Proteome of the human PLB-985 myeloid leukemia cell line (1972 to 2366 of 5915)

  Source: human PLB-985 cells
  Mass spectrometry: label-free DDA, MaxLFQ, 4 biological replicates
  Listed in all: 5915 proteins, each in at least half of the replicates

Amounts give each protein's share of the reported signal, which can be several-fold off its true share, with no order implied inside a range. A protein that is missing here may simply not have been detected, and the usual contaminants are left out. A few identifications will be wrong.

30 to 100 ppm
  ABCB10
  ABCD3
  ABCF3
  ABI1
  ACOX1
  ACSS1
  ACTR1A
  ACTR1B
  ADD1
  ADI1
  AHCYL1
  AKAP1
  ALCAM
  ALDH4A1
  ALDH5A1
  ALG1
  ALG5
  AMPD2
  ANKRD44
  APBB1IP
  APP
  APPL1
  ARAP1
  ARHGEF18
  ARHGEF7
  ARID2
  ARL6IP5
  ASAH1
  ASH2L
  ASS1
  ATP2A3
  ATP6V0D1
  ATP6V1G1
  BAZ1A
  BIRC6
  BLVRB
  BPNT1
  BRAT1
  BRCC3
  BRI3BP
  BROX
  BTAF1
  C19orf53
  CAMK1
  CASP2
  CBL
  CBX1
  CC2D1A
  CCDC6
  CCNT1
  CD2AP
  CD33
  CD47
  CDK2
  CDK5RAP3
  CDK6
  CDKN2AIP
  CEBPE
  CHID1
  CISD1
  CLASP1
  CLPTM1
  CLTB
  CMSS1
  CNOT9
  COA7
  COASY
  COIL
  COMMD9
  COPG2
  COPS7B
  COPZ1
  COQ8A
  COQ9
  CORO1B
  CPSF3
  CPT2
  CREG1
  CRNKL1
  CSNK1A1/CSNK1A1L
  CSTF2
  CSTF2T
  CSTF3
  CTCF
  CTDP1
  CTR9
  CTSA
  CUTC
  CUX1
  CWF19L1
  DBN1
  DBR1
  DCPS
  DDI2
  DDX41
  DDX51
  DEFA3/DEFA1
  DHODH
  DHX36
  DHX37
  DHX8
  DIABLO
  DIMT1
  DNAJB6
  DNAJC5
  DOCK11
  DOHH
  DPF2
  DR1
  EIF2B2
  EIF2B4
  EML4
  EPHX1
  ERAP1
  ERCC2
  ERMP1
  ETV6
  EXOC2
  EXOC3
  EXOC5
  EXOSC4
  F5H0B0
  FADS2
  FANCD2
  FHL3
  FIP1L1
  FKBP15
  FKBP8
  FNTA
  FOXK1
  FTL
  GABPA
  GBA1
  GCDH
  GCLM
  GIT1
  GLRX
  GLRX5
  GLYR1
  GM2A
  GNA13
  GNAI3
  GNB2
  GOLGA2
  GOLIM4
  GPD1L
  GPD2
  GTF3C1
  GTF3C4
  GTPBP1
  H0YIV9 (Glutamyl-tRNA(Gln) amidotransferase subunit C, mitochondrial)
  H1-4
  HACD3
  HCCS
  HELLS
  HERC2
  HEXB
  HGS
  HIRIP3
  HOMER3
  HSDL2
  IDH3G
  IFI16
  ILVBL
  INTS1
  IREB2
  IRF2BP1
  ITGA4
  ITGA6
  ITPR1
  KEAP1
  KIF15
  KIF22
  KRI1
  LAMTOR1
  LARP7
  LARS2
  LIMA1
  LNPEP
  LSM12
  LSM14A
  LSM3
  LSM6
  LSM7
  LSM8
  MAGT1
  MAN2C1
  MAP1S
  MAP2K1
  MAP7D1
  MAPKAPK2
  MAPKAPK3
  MESD
  METTL3
  MFAP1
  MICOS13
  MORC3
  MRPL11
  MRPL14
  MRPL17
  MRPL3
  MRPL4
  MRPL43
  MRPL44
  MRPL45
  MRPL47
  MRPL49
  MRPL53
  MRPL57
  MRPL58
  MRPL9
  MRPS18A
  MRPS25
  MRPS26
  MRPS35
  MSRA
  MTA1
  MTOR
  MYG1
  MYO5A
  NAPG
  NAPRT
  NBEAL2
  NCOA5
  NCOR1
  NCSTN
  NDE1
  NDUFB11
  NDUFV2
  NELFCD
  NIP7
  NOL10
  NOL11
  NOL7
  NOM1
  NOP53
  NPTN
  NSDHL
  NUBP2
  NUCKS1
  NUP35
  NUP58
  NUSAP1
  NXT2
  OGFOD1
  OS9
  OSGEP
  OSTC
  PAF1
  PAFAH1B1
  PARN
  PCK2
  PCYT2
  PDCD10
  PDLIM7
  PELO
  PEPD
  PFDN4
  PICALM
  PIK3AP1
  PIK3CD
  PIK3R1
  PITRM1
  POFUT1
  POGZ
  POLE
  POLR1D
  POR
  PPAN
  PPIE
  PPIF
  PPM1A
  PPP1CB
  PPP1R10
  PPP1R14B
  PPP2R5D
  PPP3R1
  PPP6C
  PRIM1
  PRIM2
  PRKAA1
  PRPS2
  PSME4
  PSMG2
  PSPH
  PTBP3
  PTPA
  PTPN1
  PUM1
  QKI
  RAB18
  RAB21
  RALA
  RANBP3
  RASA3
  RASGRP2
  RBM17
  RBM34
  RBM6
  RCN2
  RDX
  RECQL5
  REEP5
  REPS1
  REXO2
  REXO4
  RHEB
  RHOT2
  RIC8A
  RNMT
  RNPS1
  ROCK2
  RPRD1A
  RPS6KA3
  RRP15
  RRP8
  RSU1
  RTF2
  SBDS
  SBNO1
  SCAF4
  SCAMP2
  SCYL1
  SDF4
  SEC11A
  SEC62
  SEH1L
  SELPLG
  SEPTIN11
  SH3GLB1
  SIPA1
  SKIC3
  SLC25A24
  SLC4A1AP
  SMARCB1
  SMPD4
  SNTB1
  SPCS3
  SPEN
  SPG7
  SRGN
  SRP54
  STRBP
  STUB1
  STX4
  SUGP2
  SUMF2
  SUZ12
  TACC3
  TASOR
  TBL2
  TBXAS1
  TCIRG1
  TESC
  TEX10
  TFG
  TFIP11
  TGOLN2
  THOC6
  TIMM10
  TMA16
  TMEM97
  TRAPPC3
  TRIR
  TRMT2A
  TRMT6
  TSR1
  TST
  TUBGCP2
  TXN2
  UAP1
  UBE2S
  UBE2T
  UBE3A
  UBLCP1
  UBXN4
  USP48
  VAPB
  VIRMA
  VPS26B
  VPS4A
  VPS52
  VTA1
  WASHC2A
  WDR33
  WDR5
  WDR70
  WRN
  YARS2
  YKT6
  YLPM1
  ZC3H7A
  ZCCHC8
  ZNF512
  ZNF598